== Os09g0244900 Os09g0244900 protein in Oryza sativa ==

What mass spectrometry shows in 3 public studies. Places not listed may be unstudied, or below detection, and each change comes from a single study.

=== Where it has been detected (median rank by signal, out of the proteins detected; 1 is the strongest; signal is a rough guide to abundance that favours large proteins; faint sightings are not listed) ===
shoot	#2500 of 4300 (1 study)
shoot (Oryza sativa with Rhizoctonia solani)	#2600 of 4300 (1 study)
leaf	#4300 of 6200 (1 study)

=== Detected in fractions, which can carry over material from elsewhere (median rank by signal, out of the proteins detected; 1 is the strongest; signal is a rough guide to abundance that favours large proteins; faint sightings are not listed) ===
leaf sheath, plasma membrane	#560 of 1900 (1 study)